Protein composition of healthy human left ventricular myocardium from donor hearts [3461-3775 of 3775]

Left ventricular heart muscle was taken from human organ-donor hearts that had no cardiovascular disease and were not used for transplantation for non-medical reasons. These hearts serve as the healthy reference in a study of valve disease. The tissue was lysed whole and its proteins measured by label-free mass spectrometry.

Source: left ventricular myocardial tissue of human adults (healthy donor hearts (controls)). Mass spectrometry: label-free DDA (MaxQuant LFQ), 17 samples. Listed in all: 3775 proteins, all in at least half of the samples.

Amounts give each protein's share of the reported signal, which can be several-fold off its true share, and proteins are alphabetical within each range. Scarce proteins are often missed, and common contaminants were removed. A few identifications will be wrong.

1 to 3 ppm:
ABCA2 (ATP-binding cassette sub-family A member 2); ACOT7 (Cytosolic acyl coenzyme A thioester hydrolase); AKT2 (RAC-beta serine/threonine-protein kinase); ALG9 (Alpha-1,2-mannosyltransferase ALG9); ANPEP (Aminopeptidase N); AP3S1 (AP-3 complex subunit sigma-1); APBB1 (Amyloid beta precursor protein binding family B member 1); ARAF (Serine/threonine-protein kinase A-Raf); ARHGAP10 (Rho GTPase-activating protein 10); ARID4B (AT-rich interactive domain-containing protein 4B); ATG4B (Cysteine protease ATG4B); ATP8A1 (Phospholipid-transporting ATPase IA); BABAM1 (BRISC and BRCA1-A complex member 1); BCAS2 (Pre-mRNA-splicing factor SPF27); BCLAF1 (Bcl-2-associated transcription factor 1); BICD2 (Protein bicaudal D homolog 2); BIN1 (Myc box-dependent-interacting protein 1).
CCDC102A (Coiled-coil domain-containing protein 102A); CCDC25 (Coiled-coil domain-containing protein 25); CD55 (Complement decay-accelerating factor); CDH23 (Cadherin-23); CFD (Complement factor D); CHMP1A (Charged multivesicular body protein 1a); COPS7B (COP9 signalosome complex subunit 7b); COTL1 (Coactosin-like protein); CSK (Tyrosine-protein kinase CSK); CYBRD1 (Plasma membrane ascorbate-dependent reductase CYBRD1); CYP20A1 (Cytochrome P450 20A1); DAAM1 (Disheveled-associated activator of morphogenesis 1); DCAF7 (DDB1- and CUL4-associated factor 7); DDO (D-aspartate oxidase); DENND10/DENND10P1 (DENN domain-containing protein 10); DFFA (DNA fragmentation factor subunit alpha); EGLN1 (Egl nine homolog 1).
ELANE (Neutrophil elastase); EMSY (BRCA2-interacting transcriptional repressor EMSY); ENPP1 (Ectonucleotide pyrophosphatase/phosphodiesterase family member 1); ERGIC2 (Endoplasmic reticulum-Golgi intermediate compartment protein 2); FAM210B (Protein FAM210B, mitochondrial); FERMT3 (Fermitin family homolog 3); FKBP7 (Peptidyl-prolyl cis-trans isomerase FKBP7); FMOD (Fibromodulin); FSTL1 (Follistatin-related protein 1); GGACT (Gamma-glutamylaminecyclotransferase); GOLGB1 (Golgin subfamily B member 1); ICMT (Protein-S-isoprenylcysteine O-methyltransferase); IGHA2 (Immunoglobulin heavy constant alpha 2 (A2m marker)); IGHV5-51 (Immunoglobulin heavy variable 5-51); IGLV3-21 (Immunoglobulin lambda variable 3-21); IGSF1 (Immunoglobulin superfamily member 1); ISCA1 (Iron-sulfur cluster assembly 1 homolog, mitochondrial).
KATNAL1 (Katanin p60 ATPase-containing subunit A-like 1); KLKB1 (Plasma kallikrein); LAMTOR4 (Ragulator complex protein LAMTOR4); LBR (Delta(14)-sterol reductase LBR); LIMA1 (LIM domain and actin-binding protein 1); LMF2 (Lipase maturation factor 2); LMOD1 (Leiomodin-1); LXN (Latexin); MED1 (Mediator of RNA polymerase II transcription subunit 1); MEX3A (RNA-binding protein MEX3A); MOB2 (MOB kinase activator 2); MYO1E (Unconventional myosin-Ie); NAGA (Alpha-N-acetylgalactosaminidase); NCALD (Neurocalcin-delta); NINJ1 (Ninjurin-1); NISCH (Nischarin); NUP205 (Nuclear pore complex protein Nup205).
OAT (Ornithine aminotransferase, mitochondrial); PCNA (Proliferating cell nuclear antigen); PDPK1/PDPK2P (3-phosphoinositide-dependent protein kinase 1); PGPEP1 (Pyroglutamyl-peptidase 1); PHYHD1 (Phytanoyl-CoA dioxygenase domain-containing protein 1); PIN4 (Peptidyl-prolyl cis-trans isomerase NIMA-interacting 4); PIP4K2A (Phosphatidylinositol 5-phosphate 4-kinase type-2 alpha); PIP5K1C (Phosphatidylinositol 4-phosphate 5-kinase type-1 gamma); PLTP (Phospholipid transfer protein); PNPLA6 (Patatin-like phospholipase domain-containing protein 6); PODN (Podocan); PPP1R14B (Protein phosphatase 1 regulatory subunit 14B); PPP2CA (Serine/threonine-protein phosphatase 2A catalytic subunit alpha isoform); PPP3CA (Protein phosphatase 3 catalytic subunit alpha); PREPL (Prolyl endopeptidase-like); PRODH (Proline dehydrogenase 1, mitochondrial); PRPF4 (U4/U6 small nuclear ribonucleoprotein Prp4).
PRPF6 (Pre-mRNA-processing factor 6); PRRC2C (Protein PRRC2C); PSMB8 (Proteasome subunit beta type-8); PTPN23 (Tyrosine-protein phosphatase non-receptor type 23); PXMP2 (Peroxisomal membrane protein 2); QPRT (Nicotinate-nucleotide pyrophosphorylase [carboxylating]); RABGAP1 (Rab GTPase-activating protein 1); RAD50 (DNA repair protein RAD50); RBKS (Ribokinase); RBM10 (RNA-binding protein 10); RCC1L (RCC1-like G exchanging factor-like protein); RCN3 (Reticulocalbin-3); REPS1 (RalBP1-associated Eps domain-containing protein 1); RETREG1 (Reticulophagy regulator 1); RGS6 (Regulator of G-protein signaling 6); RIMOC1 (RAB7A-interacting MON1-CCZ1 complex subunit 1); RPL36A (Large ribosomal subunit protein eL42).
SCYL2 (SCY1-like protein 2); SEMA3C (Semaphorin-3C); SEPTIN5 (Septin-5); SERPINA5 (Plasma serine protease inhibitor); SESN1 (Sestrin-1); SF3A2 (Splicing factor 3A subunit 2); SHOC2 (Leucine-rich repeat protein SHOC-2); SIGMAR1 (Sigma non-opioid intracellular receptor 1); SLC25A10 (Mitochondrial dicarboxylate carrier); SLC44A1 (Choline transporter-like protein 1); SMAD2 (Mothers against decapentaplegic homolog 2); SMIM12 (Small integral membrane protein 12); SMU1 (WD40 repeat-containing protein SMU1); ST3GAL1 (CMP-N-acetylneuraminate-beta-galactosamide-alpha-2,3-sialyltransferase 1); STAT6 (Signal transducer and activator of transcription 6); STMN2 (Stathmin-2); SWAP70 (Switch-associated protein 70).
SYAP1 (Synapse-associated protein 1); SYPL2 (Synaptophysin-like protein 2); TBCD (Tubulin-specific chaperone D); TEX264 (Testis-expressed protein 264); TFB1M (Dimethyladenosine transferase 1, mitochondrial); TMCC1 (Transmembrane and coiled-coil domains protein 1); TMEM167A (Protein kish-A); TPRG1L (Tumor protein p63-regulated gene 1-like protein); TRRAP (Transformation/transcription domain-associated protein); TUBGCP2 (Gamma-tubulin complex component 2); TWF1 (Twinfilin-1); UBE2Z (Ubiquitin-conjugating enzyme E2 Z); UBE3C (Ubiquitin-protein ligase E3C); UBE4B (Ubiquitin conjugation factor E4 B); ULK1 (Serine/threonine-protein kinase ULK1); VPS50 (Syndetin); WDFY1 (WD repeat and FYVE domain-containing protein 1).
WDR11 (WD repeat-containing protein 11); ZNF207 (BUB3-interacting and GLEBS motif-containing protein ZNF207).

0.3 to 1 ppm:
ABCC9 (ATP-binding cassette sub-family C member 9); ABHD12 (Lysophosphatidylserine lipase ABHD12); ACIN1 (Apoptotic chromatin condensation inducer 1); ADAM10 (Disintegrin and metalloproteinase domain-containing protein 10); ADAR (Double-stranded RNA-specific adenosine deaminase); ADPRH (ADP-ribosylhydrolase ARH1); AIDA (Axin interactor, dorsalization-associated protein); AKAP8 (A-kinase anchor protein 8); ALG5 (Dolichyl-phosphate beta-glucosyltransferase); ANGPTL2 (Angiopoietin-related protein 2); ANKMY2 (Ankyrin repeat and MYND domain-containing protein 2); APP (Amyloid-beta precursor protein); ARHGEF2 (Rho guanine nucleotide exchange factor 2); ARL2BP (ADP-ribosylation factor-like protein 2-binding protein); ARPC1B (Actin-related protein 2/3 complex subunit 1B); BNIP2 (BCL2/adenovirus E1B 19 kDa protein-interacting protein 2); BNIP3 (BCL2/adenovirus E1B 19 kDa protein-interacting protein 3).
BPGM (Bisphosphoglycerate mutase); BRCC3 (Lys-63-specific deubiquitinase BRCC36); BTD (Biotinidase); C3orf33 (Protein C3orf33); CALCOCO1 (Calcium-binding and coiled-coil domain-containing protein 1); CARNS1 (Carnosine synthase 1); CASP7 (Caspase-7); CCDC85C (Coiled-coil domain-containing protein 85C); CCNY (Cyclin-Y); CDC42EP4 (Cdc42 effector protein 4); CEBPZOS (Protein CEBPZOS); CHKB (Choline/ethanolamine kinase); CHL1 (Neural cell adhesion molecule L1-like protein); CIAO2B (Cytosolic iron-sulfur assembly component 2B); CLCC1 (Chloride channel CLIC-like protein 1); CLPTM1L (Lipid scramblase CLPTM1L); COL5A3 (Collagen alpha-3(V) chain).
COMMD10 (COMM domain-containing protein 10); COMMD5 (COMM domain-containing protein 5); CPEB4 (Cytoplasmic polyadenylation element-binding protein 4); CPNE5 (Copine-5); CTPS2 (CTP synthase 2); CYTH3 (Cytohesin-3); DNTTIP2 (Deoxynucleotidyltransferase terminal-interacting protein 2); ECM1 (Extracellular matrix protein 1); EDC4 (Enhancer of mRNA-decapping protein 4); EFEMP2 (EGF-containing fibulin-like extracellular matrix protein 2); ELAC2 (Zinc phosphodiesterase ELAC protein 2); ELP1 (Elongator complex protein 1); EMC4 (ER membrane protein complex subunit 4); EPN3 (Epsin-3); ERAP2 (Endoplasmic reticulum aminopeptidase 2); ERC1 (ELKS/Rab6-interacting/CAST family member 1); ERLEC1 (Endoplasmic reticulum lectin 1).
ERLIN1 (Erlin-1); EXOSC2 (Exosome complex component RRP4); FADD (FAS-associated death domain protein); FBXL8 (F-box/LRR-repeat protein 8); FBXO3 (F-box only protein 3); FDX2 (Ferredoxin-2, mitochondrial); FOCAD (Focadhesin); GALNT16 (Polypeptide N-acetylgalactosaminyltransferase 16); GFER (FAD-linked sulfhydryl oxidase ALR); GIPC2 (PDZ domain-containing protein GIPC2); GUSB (Beta-glucuronidase); HAPLN1 (Hyaluronan and proteoglycan link protein 1); HERC1 (Probable E3 ubiquitin-protein ligase HERC1); HM13 (Signal peptide peptidase); HMGN1 (Non-histone chromosomal protein HMG-14); HMGN4 (High mobility group nucleosome-binding domain-containing protein 4); HSD17B11 (Estradiol 17-beta-dehydrogenase 11).
IFIT1 (Antiviral innate immune response effector IFIT1); IFIT5 (Interferon-induced protein with tetratricopeptide repeats 5); IGF2BP2 (Insulin-like growth factor 2 mRNA-binding protein 2); IGHV3-72 (Immunoglobulin heavy variable 3-72); IGLV3-25/IGLV3-27 (Immunoglobulin lambda variable 3-25); JAM3 (Junctional adhesion molecule C); KBTBD2 (Kelch repeat and BTB domain-containing protein 2); KIF13B (Kinesin-like protein KIF13B); L3HYPDH (Trans-3-hydroxy-L-proline dehydratase); LIMD1 (LIM domain-containing protein 1); LIN7C (Protein lin-7 homolog C); LRP5 (Low-density lipoprotein receptor-related protein 5); MARCKSL1 (MARCKS-related protein); MARK2 (Serine/threonine-protein kinase MARK2); MMP2 (72 kDa type IV collagenase); MNDA (Myeloid cell nuclear differentiation antigen); MRPL42 (Large ribosomal subunit protein mL42).
MRS2 (Magnesium transporter MRS2 homolog, mitochondrial); MTFMT (Methionyl-tRNA formyltransferase, mitochondrial); MVK (Mevalonate kinase); MX2 (Interferon-induced GTP-binding protein Mx2); NAA30 (N-alpha-acetyltransferase 30); NCDN (Neurochondrin); NDE1 (Nuclear distribution protein nudE homolog 1); OSBPL8 (Oxysterol-binding protein-related protein 8); OVCA2 (Esterase OVCA2); PCM1 (Pericentriolar material 1 protein); PCNP (PEST proteolytic signal-containing nuclear protein); PCYOX1L (Prenylcysteine oxidase 1-like); PES1 (Pescadillo homolog); PEX11B (Peroxisomal membrane protein 11B); PKN1 (Serine/threonine-protein kinase N1); PLCG1 (1-phosphatidylinositol 4,5-bisphosphate phosphodiesterase gamma-1); PLEKHF1 (Pleckstrin homology domain-containing family F member 1).
PLEKHO2 (Pleckstrin homology domain-containing family O member 2); PNN (Pinin); POMGNT2 (Protein O-linked-mannose beta-1,4-N-acetylglucosaminyltransferase 2); POMP (Proteasome maturation protein); PPP1R13B (Apoptosis-stimulating of p53 protein 1); PPP1R3A (Protein phosphatase 1 regulatory subunit 3A); RAB11FIP1 (Rab11 family-interacting protein 1); RAB22A (Ras-related protein Rab-22A); RAB2B (Ras-related protein Rab-2B); RAB8B (Ras-related protein Rab-8B); RABGGTB (Geranylgeranyl transferase type-2 subunit beta); RAE1 (mRNA export factor RAE1); RAF1 (RAF proto-oncogene serine/threonine-protein kinase); RBBP9 (Serine hydrolase RBBP9); RIOX1 (Ribosomal oxygenase 1); RMND5A (E3 ubiquitin-protein transferase RMND5A); RPF2 (Ribosome production factor 2 homolog).
RPL26L1 (Ribosomal protein uL24-like); RTL8C (Retrotransposon Gag-like protein 8C); SART3 (Spliceosome associated factor 3, U4/U6 recycling protein); SERPINA10 (Protein Z-dependent protease inhibitor); SLAIN1 (SLAIN motif-containing protein 1); SLC20A2 (Sodium-dependent phosphate transporter 2); SLC29A1 (Equilibrative nucleoside transporter 1); SMARCA5 (SWI/SNF-related matrix-associated actin-dependent regulator of chromatin subfamily A member 5); SMCHD1 (Structural maintenance of chromosomes flexible hinge domain-containing protein 1); SMG7 (Nonsense-mediated mRNA decay factor SMG7); SMYD5 (Protein-lysine N-trimethyltransferase SMYD5); SNRPB2 (U2 small nuclear ribonucleoprotein B''); SPART (Spartin); SRP19 (Signal recognition particle 19 kDa protein); SYN2 (Synapsin-2); SYNGR1 (Synaptogyrin-1); SZRD1 (SUZ RNA-binding domain-containing).
TAF7 (Transcription initiation factor TFIID subunit 7); THEM4 (Acyl-coenzyme A thioesterase THEM4); TK2 (Thymidine kinase 2, mitochondrial); TMBIM6 (Bax inhibitor 1); TMED1 (Transmembrane emp24 domain-containing protein 1); TMEM186 (Transmembrane protein 186); TMEM41B (Transmembrane protein 41B); TNKS1BP1 (182 kDa tankyrase-1-binding protein); TOPORS (E3 ubiquitin-protein ligase Topors); TPMT (Thiopurine S-methyltransferase); TPRKB (EKC/KEOPS complex subunit TPRKB); TRA2A (Transformer-2 protein homolog alpha); TRAPPC5 (Trafficking protein particle complex subunit 5); TRNT1 (CCA tRNA nucleotidyltransferase 1, mitochondrial); TSC22D4 (TSC22 domain family protein 4); TSPYL4 (Testis-specific Y-encoded-like protein 4); TTC7B (Tetratricopeptide repeat protein 7B).
UNC45A (Protein unc-45 homolog A); WASHC3 (WASH complex subunit 3); XPO4 (Exportin-4); YIF1A (Protein YIF1A); YIF1B (Protein YIF1B); ZC3H6 (Zinc finger CCCH domain-containing protein 6).

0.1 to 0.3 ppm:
AAMP (Angio-associated migratory cell protein); CEP97 (Centrosomal protein of 97 kDa); CLDN5 (Claudin-5); EMCN (Endomucin); EPB42 (Protein 4.2); HMGN2 (Non-histone chromosomal protein HMG-17); IDNK (Probable gluconokinase); MCUR1 (Mitochondrial calcium uniporter regulator 1); MPP2 (MAGUK p55 subfamily member 2); MYH2 (Myosin-2).
SEPTIN4 (Septin-4); SLC35F6 (Solute carrier family 35 member F6); TATDN3 (Deoxyribonuclease TATDN3); TSPYL5 (Testis-specific Y-encoded-like protein 5); ZSWIM9 (Uncharacterized protein ZSWIM9).

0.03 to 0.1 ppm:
EIF4EBP2 (Eukaryotic translation initiation factor 4E-binding protein 2); NUFIP2 (FMR1-interacting protein NUFIP2).

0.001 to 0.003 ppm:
LOXL1 (Lysyl oxidase homolog 1).